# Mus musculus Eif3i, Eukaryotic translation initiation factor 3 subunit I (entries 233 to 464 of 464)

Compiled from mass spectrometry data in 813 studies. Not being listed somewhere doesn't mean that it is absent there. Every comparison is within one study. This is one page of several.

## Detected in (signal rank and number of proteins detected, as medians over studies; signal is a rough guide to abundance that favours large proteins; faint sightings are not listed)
  cortical GFP-negative cells; #1100 of 3900 (2 studies, 1100 to 1200)
  subcutaneous white adipose tissue; #1400 of 6100 (3 studies, 1000 to 1500)
  colonic mucus; #700 of 1500 (1 study)
  ileum; #1100 of 3600 (2 studies, 780 to 1400)
  astrocytes; #1500 of 6800 (2 studies, 1300 to 1700)
  glomerulus; #1200 of 4200 (5 studies, 730 to 1600)
  pulmonary artery smooth muscle cells; #850 of 2200 (1 study)
  colon tuft cells; #520 of 830 (1 study)
  Th17 cells; #1200 of 4600 (2 studies, 630 to 1800)
  kidney; #1300 of 5100 (25 studies, middle half 1200 to 1400)
  prostate; #1000 of 3100 (2 studies, 960 to 1100)
  kidney abscess (Mus musculus with Staphylococcus aureus); #840 of 2100 (1 study)
  colon enterocytes; #720 of 1500 (1 study)
  abscess interface (Mus musculus with Staphylococcus aureus); #880 of 2200 (1 study)
  skin; #960 of 2600 (4 studies, 690 to 1700)
  kidney tubules; #1500 of 6100 (2 studies, 1400 to 1600)
  forepaw; #1100 of 3500 (1 study)
  lung fibroblasts; #1600 of 7100 (1 study)
  extensor digitorum longus muscle; #1100 of 3400 (2 studies, 770 to 1400)
  8-cell embryo; #830 of 1900 (4 studies, 720 to 880)
  heart left ventricle; #1200 of 4200 (5 studies, 810 to 1500)
  soleus muscle; #1300 of 4500 (6 studies, 800 to 1800)
  muscle; #1200 of 3500 (2 studies, 1100 to 1200)
  4-cell embryo; #890 of 2000 (3 studies, 850 to 1100)
  dentate gyrus granule cell layer; #1200 of 3700 (1 study)
  cortical projection neurons; #750 of 1400 (1 study)
  aorta; #1300 of 4000 (4 studies, 660 to 2200)
  saliva; #1000 of 2700 (1 study)
  dentate gyrus; #1200 of 3800 (2 studies, 990 to 1500)
  cardiomyocytes; #1300 of 3900 (2 studies, 1100 to 1400)
  distal colon; #1600 of 6000 (1 study)
  liver endothelial cells; #1300 of 4100 (1 study)
  hepatocellular carcinoma tumor; #670 of 1100 (1 study)
  proximal colon; #1600 of 5900 (1 study)
  frontal cortex; #1500 of 5400 (2 studies, 1100 to 1900)
  sciatic nerve; #1500 of 5500 (6 studies, 770 to 2300)
  lung neutrophils; #1300 of 4000 (2 studies, 1100 to 1500)
  mixed forebrain culture; #1200 of 3300 (1 study)
  tendon; #1100 of 3000 (2 studies, 1000 to 1200)
  brown adipose tissue; #1400 of 4500 (10 studies, middle half 1100 to 1700)
  rectus femoris muscle; #1100 of 2700 (1 study)
  trachea; #750 of 1300 (1 study)
  small intestine epithelium; #1400 of 4200 (2 studies, 1300 to 1400)
  brainstem; #1500 of 5000 (2 studies, 940 to 2000)
  intestine; #1700 of 6000 (4 studies, 470 to 2900)
  hepatocytes; #1500 of 5300 (4 studies, 1300 to 2700)
  renal proximal tubule cells; #970 of 2000 (1 study)
  gastric epithelial cells; #1400 of 4400 (1 study)
  heart; #1300 of 3800 (30 studies, middle half 1100 to 1600)
  induced regulatory T cells; #1300 of 3800 (1 study)
  1-cell embryo; #970 of 2000 (2 studies, 890 to 1000)
  metaphase II oocytes; #890 of 1600 (1 study)
  2-cell embryo; #940 of 1800 (2 studies, 940 to 950)
  blood plasma; #1100 of 2400 (1 study)
  colon epithelium (Mus musculus with Citrobacter rodentium); #1800 of 6300 (1 study)
  intestinal crypts; #1400 of 4100 (1 study)
  thalamus; #2100 of 8800 (1 study)
  kidney cortex; #930 of 1700 (2 studies, 900 to 960)
  gastrocnemius muscle; #1300 of 3400 (5 studies, 800 to 1800)
  skeletal muscle; #1400 of 3600 (13 studies, middle half 1000 to 1700)
  tibialis anterior muscle; #1100 of 2400 (2 studies, 790 to 1400)
  cerebrospinal fluid; #1200 of 2800 (1 study)
  brain endothelial cells; #1500 of 4300 (5 studies, 1100 to 1800)
  superior mesenteric artery; #1100 of 2400 (1 study)
  olfactory bulb; #1400 of 3600 (3 studies, 1200 to 1500)
  fetal liver HSPCs; #1400 of 3800 (1 study)
  skeletal muscle fibers; #960 of 1700 (2 studies, 900 to 1000)
  cerebellum; #1800 of 5500 (9 studies, middle half 1300 to 1900)
  adipose tissue; #2000 of 6500 (1 study)
  liver-recruited macrophages; #1600 of 4600 (1 study)
  cerebral cortex; #1700 of 4800 (14 studies, middle half 1300 to 2000)
  cultured hippocampal neurons; #1600 of 4400 (1 study)
  left ventricle; #1700 of 4800 (5 studies, 1100 to 2000)
  peripheral nerve; #1400 of 2900 (1 study)
  sperm; #1600 of 4200 (3 studies, 1300 to 1700)
  right atrium; #1900 of 5500 (2 studies, 1300 to 2400)
  left atrium; #1800 of 5300 (2 studies, 1300 to 2400)
  brain; #1800 of 5000 (43 studies, middle half 1500 to 2100)
  aortic arch; #1100 of 1900 (2 studies, 930 to 1300)
  right ventricle; #1800 of 4900 (3 studies, 1200 to 1900)
  quadriceps muscle; #1400 of 3100 (3 studies, 920 to 1700)
  striatum; #2000 of 5700 (7 studies, 1000 to 2500)
  hypothalamus; #2000 of 6200 (6 studies, 1500 to 2500)
  hippocampus; #1700 of 4300 (38 studies, middle half 1300 to 2100)
  primary hepatocytes; #1800 of 4900 (2 studies, 1400 to 2300)
  mast cells; #2200 of 6600 (1 study)
  retina; #1500 of 3100 (15 studies, middle half 1100 to 1700)
  kidney (Mus musculus with Mouse kidney parvovirus); #1200 of 2100 (1 study)
  ventral tegmental area; #1500 of 3200 (1 study)
  spinal cord; #1600 of 3300 (5 studies, 620 to 2200)
  prefrontal cortex; #2100 of 5600 (4 studies, 1500 to 3000)
  gonadal white adipocytes; #2500 of 7600 (1 study)
  cortex; #1900 of 4200 (1 study)
  corpus callosum; #2100 of 5100 (2 studies, 1800 to 2400)
  synovial fluid; #1300 of 2000 (1 study)
  motor cortex; #1400 of 2100 (1 study)
  Purkinje cells; #1600 of 2600 (1 study)
  blood myeloid cells; #2500 of 6000 (1 study)
  nucleus accumbens; #2600 of 5400 (1 study)
  circle of Willis; #2300 of 4000 (1 study)
  heart infarct border zone; #1900 of 2900 (1 study)
  hippocampal graft (Homo sapiens with Mus musculus); #3900 of 7600 (1 study)

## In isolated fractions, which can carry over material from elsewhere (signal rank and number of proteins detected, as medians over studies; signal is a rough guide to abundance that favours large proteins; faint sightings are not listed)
  J774 macrophages, light membranes; #29 of 3100 (1 study)
  neocortex, 80S ribosomes; #140 of 2200 (1 study)
  macrophages, ribosomes; #140 of 1400 (1 study)
  embryonic stem cells, ribosome-associated proteins; #100 of 730 (1 study)
  stem cells, chromatin; #250 of 4300 (1 study)
  MH-S cells, extracellular vesicles; #290 of 4300 (1 study)
  testis, 80S ribosomes; #170 of 1400 (1 study)
  embryonic stem cells, ribosome pellet; #130 of 730 (1 study)
  mesothelial cells, cytosol; #350 of 4200 (1 study)
  MC38 cells, culture medium; #230 of 1800 (1 study)
  embryonic tissues, ribosomes; #130 of 570 (1 study)
  embryonic fibroblasts, chromatin gradient fraction 3; #180 of 990 (1 study)
  pancreas, soluble fraction; #380 of 4000 (1 study)
  small intestinal epithelial cells, cytosol; #430 of 4900 (1 study)
  neocortex, polysomes; #290 of 2000 (1 study)
  embryonic stem cells, cytosol; #380 of 3300 (1 study)
  Engelbreth-Holm-Swarm sarcoma, extracellular matrix; #270 of 1600 (1 study)
  RAW264.7 osteoclast-like cells, extracellular vesicles; #170 of 610 (1 study)
  kidney, nuclear extract; #600 of 7200 (1 study)
  SCLC cells, extracellular vesicles; #340 of 2300 (1 study)
  heart, decellularized extracellular matrix; #370 of 2600 (1 study)
  liver, nuclear extract; #630 of 6500 (1 study)
  bone marrow, cytoplasm; #670 of 7300 (1 study)
  embryonic fibroblasts, membranes; #480 of 3700 (1 study)
  lung, nuclear extract; #690 of 7400 (1 study)
  primary myoblasts, cytoplasm; #500 of 3800 (1 study)
  C2C12 cells, cytoplasm; #720 of 6900 (1 study)
  cortical neuron soma, soma; #690 of 5800 (1 study)
  brain microvessels, microvascular fragments; #870 of 9100 (1 study)
  frontal cortex, synaptosomes; #500 of 3000 (1 study)
  MIN6 cells, culture medium; #310 of 1100 (1 study)
  embryonic fibroblasts, cytoplasm; #420 of 2000 (1 study)
  pancreatic cancer cells, culture medium; #500 of 2800 (1 study)
  brain, nucleus; #540 of 3100 (1 study)
  embryonic stem cells, nucleus; #730 of 5400 (2 studies, 610 to 860)
  iKras PDAC cells, OOPS organic phase; #520 of 2600 (1 study)
  cortical cultures, culture medium (Mus musculus with Human alphaherpesvirus 1); #530 of 2600 (1 study)
  GT1-7 cells, light organelle pellet; #640 of 3500 (1 study)
  brain endothelial cells, culture medium; #490 of 2000 (1 study)
  astrocytes, culture medium; #650 of 3400 (1 study)
  RAW264.7 cells, phagosomes; #590 of 2800 (1 study)
  heart left ventricle, soluble fraction; #740 of 3800 (1 study)
  hippocampus, cytosol; #1100 of 7800 (1 study)
  T-cell blasts, exosomes; #710 of 3500 (1 study)
  cerebral cortex, cytosol; #1100 of 8200 (1 study)
  retina photoreceptor segments, photoreceptor segments; #670 of 3000 (1 study)
  hepatic stellate cells, cytosol; #700 of 3100 (1 study)
  liver, cytoplasm; #1000 of 6600 (1 study)
  bone marrow neutrophils, neutrophil extracellular traps; #880 of 4600 (1 study)
  cortical cultures, culture medium; #650 of 2500 (1 study)
  GT1-7 cells, mitochondria; #770 of 3400 (1 study)
  9091 pancreatic cancer cells, culture medium; #690 of 2700 (1 study)
  cancer-associated fibroblasts, culture medium; #780 of 3400 (1 study)
  liver, post-nuclear supernatant; #830 of 3800 (1 study)
  gastrocnemius muscle, soluble fraction; #900 of 4300 (1 study)
  embryonic stem cells, nuclear extract; #740 of 2700 (1 study)
  8661 pancreatic cancer cells, culture medium; #750 of 2600 (1 study)
  spinal cord, insoluble fraction; #950 of 3800 (1 study)
  bone marrow neutrophils, neutrophil extracellular traps (Mus musculus with SFTS virus); #1000 of 4200 (1 study)
  T-cell blasts, T-cell immunological synaptosomes; #930 of 3300 (1 study)
  retina outer nuclear layer, outer nuclear layer; #920 of 3200 (1 study)
  retina, membranes; #1100 of 4200 (1 study)
  lung, extracellular vesicles; #1000 of 3600 (1 study)
  small intestinal epithelial cells, membranes; #1500 of 6400 (1 study)
  mesothelial cells, membranes; #1500 of 6000 (1 study)
  brain endothelial cells, extracellular vesicles; #1400 of 4900 (1 study)
  gonadal white adipocytes, culture medium; #1700 of 6900 (1 study)
  C2C12 cells, nucleus; #1600 of 5800 (1 study)
  bone marrow, membranes; #2100 of 8500 (1 study)
  hippocampus, synaptosomes; #2400 of 8100 (1 study)

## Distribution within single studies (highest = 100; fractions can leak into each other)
  blastocyst 100, morula 53, 8-cell embryo 26, metaphase II oocytes 26, down to 2-cell embryo 18
  liver 100, kidney 68, brain 56
  thymus 100, spleen 77, lung 34, kidney 10
  blastocyst 100, morula 86, 8-cell embryo 63, MII oocytes 49, down to late 2-cell embryo 40
  BV-2 cells 100, cultured microglia 58, microglia 29
  small intestine 100, stomach 83, large intestine 80, gonadal adipose tissue 75, down to brain 41
  paw skin 100, dorsal root ganglion 81, dorsal spinal cord 31, sciatic nerve 26
  fractions of neural stem cells: cytosol 100, whole 56, nucleus 17
  fractions of 4T1 cells: large extracellular vesicles 100, blebbisomes 75, small extracellular vesicles 56, 2800 g pellet 54, down to motile vesicles 12

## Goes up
  aorta segments of adult male Apoe-/- mice; angiotensin II infusion vs saline: 1.6x (n=48)
  primary B cells from mouse lymph nodes, activated in culture; LPS + IL-4 stimulation vs naive: 3.4x (n=3)
  primary B cells from mouse lymph nodes; activated vs naive: 3.5x (n=3)
  CD19+ B cells sorted from lymph nodes of adult C57BL/6 mice; LPS and IL-4 (24 h) vs naive: 2.7x (n=3)
  B cells purified from lymph nodes of adult C57BL/6 mice; anti-CD40 (40 h) vs naive: 1.8x (n=3)
  B cells purified from lymph nodes of adult C57BL/6 mice; anti-CD40 + IL-4 (40 h) vs naive: 2.3x (n=3)
  B cells purified from lymph nodes of adult C57BL/6 mice; anti-IgM (40 h) vs naive: 2.8x (n=3)
  B cells purified from lymph nodes of adult C57BL/6 mice; anti-IgM + anti-CD40 (40 h) vs naive: 2.8x (n=3); this study has 2 more such comparisons
  blastocysts from C57BL/6J female x PWK/PhJ male mice, cultured in vitro from 8-cell embryos vs full-grown oocytes of C57BL/6J female mice; blastocyst vs full-grown oocyte: 2.6x (n=2)
  naive CD4 T cells sorted from lymph nodes of mice; 24 h anti-CD3/CD28 activation vs resting, wild type: 1.7x (n=3)
  CD8+ T cells from wild-type mice; CD3/CD28 stimulation for 48 h vs not stimulated, Foxk1 knockout: 2.1x (n=4)
  ribosome-associated proteins enriched by RAPIDASH from mouse E14 embryonic stem cells vs ribosome-containing sucrose cushion pellet from mouse E14 embryonic stem cells; RAPIDASH eluate vs sucrose cushion pellet: 1.4x (n=3)
  epididymal visceral white adipose tissue of mice; 8 weeks high-fat diet vs 8 weeks regular chow: 3.7x (n=5)
  epididymal visceral white adipose tissue of mice; 4 weeks high-fat diet then 4 weeks chow vs 8 weeks regular chow: 4.6x (n=5)
  hearts of 26-day-old Bud23 fl/fl mice; Bud23 knockout (Mck-Cre) vs Cre-negative littermate control: 1.9x (n=3)
  heart tissue of mice; heterozygous Chchd10 mutant knock-in vs wild type: 1.7x (n=4)
  inguinal white adipose tissue of adult male C57BL/6J mice; high-fat diet-induced obesity vs chow-fed control: 1.9x (n=5)
  liver of LAP-tTA/tetO-MYC mice; MYC-driven hepatocellular carcinoma (MYC on) vs normal liver (MYC off): 6.6x (n=9)
  naive CD4+ T cells purified from spleens of mice; 24 h activation with anti-CD3/CD28 vs resting, young mice: 2.3x (n=3)
  YFP-high sorted Purkinje neurons of mice; Mfn2 knockout vs control, at 8 weeks: 2.2x (n=3)

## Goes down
  conditioned medium of lethally irradiated mouse 3T3-J2 fibroblast feeder cells; low-quality vs standard-quality feeder layer, medium at 16 h: 1.7x (n=3)
  brain of C57BL/6J mice; 4 weeks vs 1 week of age: 1.7x (n=9)
  neutrophils differentiated from mouse Hoxb8 cells for 4 days vs mouse Hoxb8 cell-derived progenitors, before differentiation; day 4 neutrophils vs day 0 progenitors, control cells: 1.6x (n=3)
  mouse MH22a hepatoma cells; tirapazamine-resistant subline (kept in 5 µM tirapazamine) vs parental line: 1.3x (n=3)
  sorted male germ cells from mouse testis; zygotene vs leptotene spermatocytes: 2x (n=3)

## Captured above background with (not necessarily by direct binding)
  brain tissue of wild-type and R6/2 Huntington's disease model mice, co-immunoprecipitation; anti-RBM5 rabbit antibody pull-down vs no-antibody control, wild type: quantified only in WT RBM5 rabbit Ab (n=4)
  immunoprecipitates from brain hemispheres of newborn (P0) mice; anti-MYT1L pull-down vs IgG control, in wild-type mice: 94x (n=3)
  immunoprecipitates from brain hemispheres of newborn (P0) mice; anti-MYT1L pull-down vs IgG control, in heterozygous Myt1l mutant mice: 32x (n=3)
  immunoprecipitates from brain hemispheres of newborn (P0) mice; anti-MYT1L pull-down vs IgG control, in homozygous Myt1l mutant mice: 230x (n=3)
  affinity pull-downs from cultured mouse cells; wild-type bait pull-down vs control pull-down: 2.2x (n=3)
  anti-GR ChIP pull-downs from mouse embryonic fibroblasts; anti-GR pull-down vs IgG pull-down, in wild-type cells: 2.7x (n=3)
  anti-FLAG pull-downs from Eif4a2-knockout mouse embryonic stem cells; FLAG-Eif4a2 isoform 1 pull-down vs empty FLAG vector: 50x (n=3)
  anti-HDAC6 pull-downs from mouse fibroblast cells; HDAC6 pull-down in wild-type vs HDAC6 knockout cells, both treated with cytochalasin D: 2.2x (n=3)
  anti-GFP pull-downs from mouse fibroblasts expressing EGFP-tagged bait; EGFP-Fis1 pull-down vs EGFP-OMP25 pull-down: 6.4x (n=3)
  antibody-guided proximity-labeling pull-downs from mouse RAW264.7 macrophage cells; SSBP1 antibody vs PABPC1 antibody: 4.6x (n=3)
  nucleic acid affinity pull-downs from lysates of mouse RAW 264.7 macrophages; 5' cap0 ssRNA vs 5' hydroxyl ssRNA: 12x (n=4)
  nucleic acid affinity pull-downs from lysates of mouse RAW 264.7 macrophages; 5' cap1 ssRNA vs 5' hydroxyl ssRNA: 4.6x (n=4)
  nucleic acid affinity pull-downs from lysates of mouse RAW 264.7 macrophages; 5' cap0 dsRNA vs 5' hydroxyl dsRNA: 380x (n=4)
  anti-KLF5 and control IgG immunoprecipitations from mouse trophoblast stem cells; KLF5 antibody pull-down vs IgG control: 3.6x (n=3)

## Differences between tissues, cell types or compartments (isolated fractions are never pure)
  extracellular vesicles from mouse 4T1 breast cancer cells; MoVes vs small EVs: 3.4x lower (n=3)
  extracellular vesicles from mouse 4T1 breast cancer cells; MoVes vs large EVs: 8x lower (n=3)
  Mus musculus; dorsal spinal cord vs dorsal root ganglia: 2.5x lower (n=6)
  Mus musculus nuclear extract; kidney vs liver, ZT7: 1.5x lower (n=3)
  Mus musculus; liver vs brain: 1.8x higher (n=2)
  Mus musculus; liver vs brain: 1.6x higher (n=2)
  Mus musculus; lung vs kidney: 3x higher (n=3)
  Mus musculus nuclear extract; lung vs liver, ZT7: 1.6x lower (n=3)
  mouse neural stem cells; nucleus vs whole cell input: 3.3x lower (n=4)
  mouse neural stem cells; nucleus vs cytosol: 5.9x lower (n=4)
  Mus musculus; outer nuclear layer vs photoreceptor segments, in control mice: 1.7x lower (n=6)
  Mus musculus T-cell blasts; TIS vs parental cell lysate: 1.9x lower (n=3)